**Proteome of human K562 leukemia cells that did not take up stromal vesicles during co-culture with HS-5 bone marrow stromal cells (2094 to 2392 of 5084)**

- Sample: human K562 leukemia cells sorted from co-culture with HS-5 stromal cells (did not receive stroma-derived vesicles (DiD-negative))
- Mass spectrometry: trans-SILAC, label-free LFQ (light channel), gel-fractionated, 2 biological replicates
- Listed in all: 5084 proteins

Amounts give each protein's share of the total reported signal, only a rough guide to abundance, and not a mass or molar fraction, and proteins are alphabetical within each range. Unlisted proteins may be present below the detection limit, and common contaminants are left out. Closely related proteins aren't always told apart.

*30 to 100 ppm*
- Mitochondrial potassium channel ATP-binding subunit (ABCB8)
- Activator of basal transcription 1 (ABT1)
- 1-acyl-sn-glycerol-3-phosphate acyltransferase gamma (AGPAT3)
- Ferroptosis suppressor protein 1 (AIFM2)
- Adenylate kinase isoenzyme 6 (AK6)
- Dolichyl-phosphate beta-glucosyltransferase (ALG5)
- Anthrax toxin receptor 2 (ANTXR2)
- ADP-ribosylation factor-like protein 8A (ARL8A)
- Histone chaperone ASF1A (ASF1A)
- Histone chaperone ASF1B (ASF1B)
- Aspartyl/asparaginyl beta-hydroxylase (ASPH)
- Autophagy-related protein 9A (ATG9A)
- ATP synthase F(0) complex subunit e, mitochondrial (ATP5ME)
- V-type proton ATPase 116 kDa subunit a 2 (ATP6V0A2)
- V-type proton ATPase subunit F (ATP6V1F)
- Beta-2-microglobulin (B2M)
- BET1 homolog (BET1)
- BMP-2-inducible protein kinase (BMP2K)
- Ribosome biogenesis protein BOP1 (BOP1)
- Uncharacterized protein C11orf98 (C11orf98)
- Chromobox protein homolog 5 (CBX5)
- Cyclin-K (CCNK)
- Cell division cycle 5-like protein (CDC5L)
- Mitochondrial tRNA methylthiotransferase CDK5RAP1 (CDK5RAP1)
- Chitinase domain-containing protein 1 (CHID1)
- Chromatin target of PRMT1 protein (CHTOP)
- Chloride intracellular channel protein 4 (CLIC4)
- Polyribonucleotide 5'-hydroxyl-kinase Clp1 (CLP1)
- Mitochondrial disaggregase (CLPB)
- C-Maf-inducing protein (CMIP)
- Coronin-1A (CORO1A)
- Coronin-7 (CORO7)
- Cytochrome c oxidase assembly protein COX20, mitochondrial (COX20)
- Cytochrome c oxidase subunit 5A, mitochondrial (COX5A)
- Carboxypeptidase D (CPD)
- Oxygen-dependent coproporphyrinogen-III oxidase, mitochondrial (CPOX)
- Serine/threonine-protein phosphatase CPPED1 (CPPED1)
- CTP synthase 2 (CTPS2)
- RNA polymerase-associated protein CTR9 homolog (CTR9)
- CWF19-like protein 1 (CWF19L1)
- Cytochrome b-245 light chain (CYBA)
- Deoxycytidine kinase (DCK)
- m7GpppX diphosphatase (DCPS)
- DCN1-like protein 1 (DCUN1D1)
- Probable ATP-dependent RNA helicase DDX49 (DDX49)
- ATP-dependent RNA helicase DDX51 (DDX51)
- Mitochondrial import inner membrane translocase subunit TIM14 (DNAJC19)
- DnaJ homolog subfamily C member 5 (DNAJC5)
- DnaJ homolog subfamily C member 8 (DNAJC8)
- 5-hydroxymethyl-dUMP N-hydrolase (DNPH1)
- Diphthine methyl ester synthase (DPH5)
- Dipeptidyl peptidase 9 (DPP9)
- Cytoplasmic dynein 1 intermediate chain 2 (DYNC1I2)
- Dynein light chain Tctex-type 1 (DYNLT1)
- Ethylmalonyl-CoA decarboxylase (ECHDC1)
- Endothelial differentiation-related factor 1 (EDF1)
- Interferon-induced, double-stranded RNA-activated protein kinase (EIF2AK2)
- Eukaryotic translation initiation factor 2 subunit 2 (EIF2S2)
- Eukaryotic translation initiation factor 4B (EIF4B)
- Endoplasmic reticulum membrane protein complex subunit 7 (EMC7)
- Echinoderm microtubule-associated protein-like 4 (EML4)
- Bifunctional epoxide hydrolase 2 (EPHX2)
- Epidermal growth factor receptor substrate 15 (EPS15)
- Endoplasmic reticulum-Golgi intermediate compartment protein 2 (ERGIC2)
- Erlin-1 (ERLIN1)
- RNA-binding protein EWS (EWSR1)
- Exocyst complex component 5 (EXOC5)
- Exocyst complex component 6 (EXOC6)
- Exosome complex component RRP40 (EXOSC3)
- Exosome complex component RRP45 (EXOSC9)
- Protein phosphatase EYA3 (EYA3)
- Protein FAM98B (FAM98B)
- Mitochondrial fission 1 protein (FIS1)
- Formin-like protein 1 (FMNL1)
- Fibronectin (FN1)
- FAD-dependent oxidoreductase domain-containing protein 1 (FOXRED1)
- Far upstream element-binding protein 1 (FUBP1)
- Cyclin-G-associated kinase (GAK)
- Golgi to ER traffic protein 4 homolog (GET4)
- Glycerol kinase (GK/GK3)
- Alpha-galactosidase A (GLA)
- Glyoxalase domain-containing protein 4 (GLOD4)
- Guanine nucleotide-binding protein G(q) subunit alpha (GNAQ)
- Guanine nucleotide-binding protein G(s) subunit alpha isoforms short (GNAS)
- Glucosamine-6-phosphate deaminase 1 (GNPDA1)
- Phospholipid hydroperoxide glutathione peroxidase GPX4 (GPX4)
- Gelsolin (GSN)
- General transcription factor IIH subunit 2 (GTF2H2)
- GTP-binding protein 1 (GTPBP1)
- Histone H1.10 (H1-10)
- Holocytochrome c-type synthase (HCCS)
- 5'-deoxynucleotidase HDDC2 (HDDC2)
- HEAT repeat-containing protein 3 (HEATR3)
- HEAT repeat-containing protein 5A (HEATR5A)
- Biotin--protein ligase (HLCS)
- Scaffold protein ILK (ILK)
- Integrator complex subunit 2 (INTS2)
- Integrator complex subunit 5 (INTS5)
- Integrator complex subunit 8 (INTS8)
- Interleukin-1 receptor-associated kinase 1 (IRAK1)
- Interferon regulatory factor 3 (IRF3)
- Kinesin-like protein KIF22 (KIF22)
- KIF-binding protein (KIFBP)
- KRR1 small subunit processome component homolog (KRR1)
- La-related protein 4B (LARP4B)
- Lipid droplet-associated hydrolase (LDAH)
- Inner nuclear membrane protein Man1 (LEMD3)
- Lipase maturation factor 2 (LMF2)
- U6 snRNA-associated Sm-like protein LSm1 (LSM1)
- Microtubule-associated protein 1S (MAP1S)
- Dual specificity mitogen-activated protein kinase kinase 1 (MAP2K1)
- Mitogen-activated protein kinase 8 (MAPK8)
- Methylcrotonoyl-CoA carboxylase beta chain, mitochondrial (MCCC2)
- Mediator of RNA polymerase II transcription subunit 12 (MED12)
- Alpha-1,6-mannosyl-glycoprotein 2-beta-N-acetylglucosaminyltransferase (MGAT2)
- Macrophage migration inhibitory factor (MIF)
- Mitochondrial intermediate peptidase (MIPEP)
- Muskelin (MKLN1)
- MOB kinase activator 1B (MOB1B)
- Methylthioribose-1-phosphate isomerase (MRI1)
- Large ribosomal subunit protein uL11m (MRPL11)
- Large ribosomal subunit protein uL15m (MRPL15)
- Large ribosomal subunit protein bL19m (MRPL19)
- Large ribosomal subunit protein bL20m (MRPL20)
- Large ribosomal subunit protein uL24m (MRPL24)
- Large ribosomal subunit protein uL3m (MRPL3)
- Large ribosomal subunit protein uL4m (MRPL4)
- Large ribosomal subunit protein mL41 (MRPL41)
- Large ribosomal subunit protein mL43 (MRPL43)
- Large ribosomal subunit protein mL48 (MRPL48)
- Small ribosomal subunit protein uS10m (MRPS10)
- Small ribosomal subunit protein uS17m (MRPS17)
- Small ribosomal subunit protein uS3m (MRPS24)
- Small ribosomal subunit protein mS25 (MRPS25)
- Small ribosomal subunit protein bS1m (MRPS28)
- Metastasis-associated protein MTA1 (MTA1)
- Mitochondrial carrier homolog 1 (MTCH1)
- Bifunctional methylenetetrahydrofolate dehydrogenase/cyclohydrolase, mitochondrial (MTHFD2)
- Methylenetetrahydrofolate reductase (NADPH) (MTHFR)
- Translation initiation factor IF-2, mitochondrial (MTIF2)
- Poly(A) RNA polymerase, mitochondrial (MTPAP)
- Methionine synthase (MTR)
- Myosin light polypeptide 6 (MYL6)
- Unconventional myosin-XVIIIa (MYO18A)
- Unconventional myosin-Ic (MYO1C)
- Gamma-soluble NSF attachment protein (NAPG)
- NADH dehydrogenase [ubiquinone] 1 alpha subcomplex subunit 5 (NDUFA5)
- Neurofibromin (NF1)
- H/ACA ribonucleoprotein complex subunit 3 (NOP10)
- N-terminal Xaa-Pro-Lys N-methyltransferase 1 (NTMT1)
- Nucleobindin-1 (NUCB1)
- Nucleoporin p58/p45 (NUP58)
- Origin recognition complex subunit 1 (ORC1)
- Origin recognition complex subunit 2 (ORC2)
- tRNA N6-adenosine threonylcarbamoyltransferase (OSGEP)
- Prolyl 4-hydroxylase subunit alpha-1 (P4HA1)
- Bifunctional 3'-phosphoadenosine 5'-phosphosulfate synthase 1 (PAPSS1)
- Lymphokine-activated killer T-cell-originated protein kinase (PBK)
- Ethanolamine-phosphate cytidylyltransferase (PCYT2)
- Protein disulfide-isomerase A5 (PDIA5)
- PDZ and LIM domain protein 7 (PDLIM7)
- Peroxisomal ATPase PEX1 (PEX1)
- Peroxisomal ATPase PEX6 (PEX6)
- Phosphorylase b kinase regulatory subunit alpha, skeletal muscle isoform (PHKA1)
- Piezo-type mechanosensitive ion channel component 1 (PIEZO1)
- Peptidyl-prolyl cis-trans isomerase NIMA-interacting 1 (PIN1)
- Phosphatidylinositol 5-phosphate 4-kinase type-2 alpha (PIP4K2A)
- Phosphatidylinositol 5-phosphate 4-kinase type-2 gamma (PIP4K2C)
- Pirin (PIR)
- Putative phospholipase B-like 2 (PLBD2)
- Pogo transposable element with ZNF domain (POGZ)
- DNA polymerase alpha catalytic subunit (POLA1)
- DNA-directed RNA polymerase I subunit RPA49 (POLR1E)
- Peptidyl-prolyl cis-trans isomerase F, mitochondrial (PPIF)
- Peptidyl-prolyl cis-trans isomerase-like 4 (PPIL4)
- Protoporphyrinogen oxidase (PPOX)
- Serine/threonine-protein phosphatase 2A 56 kDa regulatory subunit epsilon isoform (PPP2R5E)
- Serine/threonine-protein phosphatase 4 catalytic subunit (PPP4C)
- Lysosomal thioesterase PPT2 (PPT2)
- Pre-mRNA-splicing factor 38B (PRPF38B)
- U4/U6 small nuclear ribonucleoprotein Prp4 (PRPF4)
- Prosaposin (PSAP)
- 26S proteasome non-ATPase regulatory subunit 10 (PSMD10)
- Proteasome assembly chaperone 3 (PSMG3)
- Phosphatidylserine synthase 1 (PTDSS1)
- Phosphatidylserine synthase 2 (PTDSS2)
- Tyrosine-protein phosphatase non-receptor type 11 (PTPN11)
- Putative peptidyl-tRNA hydrolase PTRHD1 (PTRHD1)
- Dihydropteridine reductase (QDPR)
- Sulfhydryl oxidase 2 (QSOX2)
- Ran-binding protein 9 (RANBP9)
- REST corepressor 1 (RCOR1)
- Retinol dehydrogenase 10 (RDH10)
- Radixin (RDX)
- Receptor expression-enhancing protein 6 (REEP6)
- Transcription factor p65 (RELA)
- Chaperone Ric-8A (RIC8A)
- Ribosomal oxygenase 2 (RIOX2)
- Regulator of microtubule dynamics protein 3 (RMDN3)
- Ribosomal RNA processing protein 1 homolog B (RRP1B)
- SR-related and CTD-associated factor 4 (SCAF4)
- Secretory carrier-associated membrane protein 1 (SCAMP1)
- Protein transport protein Sec23A (SEC23A)
- SEC23-interacting protein (SEC23IP)
- Protein transport protein Sec61 subunit beta (SEC61B)
- Selenide, water dikinase 1 (SEPHS1)
- Actin-histidine N-methyltransferase (SETD3)
- Phosphatidylcholine:ceramide cholinephosphotransferase 1 (SGMS1)
- Sphingosine-1-phosphate lyase 1 (SGPL1)
- Endophilin-B1 (SH3GLB1)
- S-phase kinase-associated protein 1 (SKP1)
- Reduced folate transporter (SLC19A1)
- Zinc transporter SLC39A7 (SLC39A7)
- Sodium- and chloride-dependent creatine transporter 1 (SLC6A8)
- Y+L amino acid transporter 2 (SLC7A6)
- Nonsense-mediated mRNA decay factor SMG9 (SMG9)
- Spermine synthase (SMS)
- Synaptosomal-associated protein 23 (SNAP23)
- Sorting nexin-5 (SNX5)
- Protein spinster homolog 1 (SPNS1)
- Sepiapterin reductase (SPR)
- Spectrin beta chain, erythrocytic (SPTB)
- Single-stranded DNA-binding protein 3 (SSBP3)
- StAR-related lipid transfer protein 7, mitochondrial (STARD7)
- Metalloreductase STEAP3 (STEAP3)
- Stromal interaction molecule 1 (STIM1)
- Syntaxin-binding protein 5 (STXBP5)
- SUN domain-containing protein 2 (SUN2)
- TGF-beta-activated kinase 1 and MAP3K7-binding protein 1 (TAB1)
- Phosphatidate cytidylyltransferase, mitochondrial (TAMM41)
- Serine/threonine-protein kinase TAO3 (TAOK3)
- TBC1 domain family member 9B (TBC1D9B)
- V-type proton ATPase 116 kDa subunit a 3 (TCIRG1)
- Transferrin receptor protein 2 (TFR2)
- Probable tRNA(His) guanylyltransferase (THG1L)
- Transmembrane emp24 domain-containing protein 1 (TMED1)
- Transmembrane protein 126A (TMEM126A)
- Transmembrane protein 209 (TMEM209)
- Transmembrane protein 41A (TMEM41A)
- Mitochondrial import receptor subunit TOM34 (TOMM34)
- Torsin-1A-interacting protein 1 (TOR1AIP1)
- EKC/KEOPS complex subunit TP53RK (TP53RK)
- Trafficking protein particle complex subunit 12 (TRAPPC12)
- Trafficking protein particle complex subunit 4 (TRAPPC4)
- Trafficking protein particle complex subunit 8 (TRAPPC8)
- Transcription intermediary factor 1-alpha (TRIM24)
- Thiosulfate sulfurtransferase (TST)
- TELO2-interacting protein 2 (TTI2)
- Tubulin beta-2A chain (TUBB2A)
- Tubulin beta-3 chain (TUBB3)
- Thioredoxin domain-containing protein 12 (TXNDC12)
- Thioredoxin domain-containing protein 9 (TXNDC9)
- Ubiquitin-conjugating enzyme E2 S (UBE2S)
- Ubiquilin-1 (UBQLN1)
- Ubiquitin carboxyl-terminal hydrolase isozyme L3 (UCHL3)
- Ufm1-specific protease 2 (UFSP2)
- Probable U3 small nucleolar RNA-associated protein 11 (UTP11)
- U3 small nucleolar RNA-associated protein 14 homolog A (UTP14A)
- Protein VAC14 homolog (VAC14)
- Proto-oncogene vav (VAV1)
- Vacuolar protein sorting-associated protein 18 homolog (VPS18)
- Vacuolar protein sorting-associated protein 33B (VPS33B)
- Vam6/Vps39-like protein (VPS39)
- WD repeat-containing protein 55 (WDR55)
- WD repeat-containing protein 64 (WDR64)
- ATPase WRNIP1 (WRNIP1)
- 5'-3' exoribonuclease 1 (XRN1)
- Tyrosine-protein kinase Yes (YES1)
- Cytoplasmic 60S subunit biogenesis factor ZNF622 (ZNF622)

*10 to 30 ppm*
- Phospholipid-transporting ATPase ABCA3 (ABCA3)
- ATPase family gene 2 protein homolog B (AFG2B)
- Rabankyrin-5 (ANKFY1)
- AP-3 complex subunit sigma-1 (AP3S1)
- Autophagy protein 5 (ATG5)
- ATP-dependent DNA helicase DDX31 (DDX31)
- ATP-dependent RNA helicase DHX8 (DHX8)
- GDP-L-fucose synthase (GFUS)
- Glucose-induced degradation protein 8 homolog (GID8)
- Mannose-1-phosphate guanylyltransferase regulatory subunit alpha (GMPPA)
- High mobility group protein B1 (HMGB1/HMGB1P1)
- Insulin-like growth factor 2 mRNA-binding protein 2 (IGF2BP2)
- Inhibitor of nuclear factor kappa-B kinase-interacting protein (IKBIP)
- Unconventional myosin-XIX (MYO19)
- Beta-parvin (PARVB)
- PAX3- and PAX7-binding protein 1 (PAXBP1)
- Protein polybromo-1 (PBRM1)
- 1-phosphatidylinositol 4,5-bisphosphate phosphodiesterase gamma-1 (PLCG1)
- Protein phosphatase 3 catalytic subunit alpha (PPP3CA)
- UV excision repair protein RAD23 homolog A (RAD23A)
- Regulator of microtubule dynamics protein 1 (RMDN1)
- mRNA cap guanine-N(7) methyltransferase (RNMT)
- Protein S100-A9 (S100A9)
- Adapter SH3BGRL (SH3BGRL)
- Kinetochore protein Spc25 (SPC25)
- Transportin-2 (TNPO2)
- Torsin-1A-interacting protein 2 (TOR1AIP2)
- Thyroid receptor-interacting protein 11 (TRIP11)
- E3 ubiquitin-protein ligase UBR3 (UBR3)
- Vitamin K epoxide reductase complex subunit 1-like protein 1 (VKORC1L1)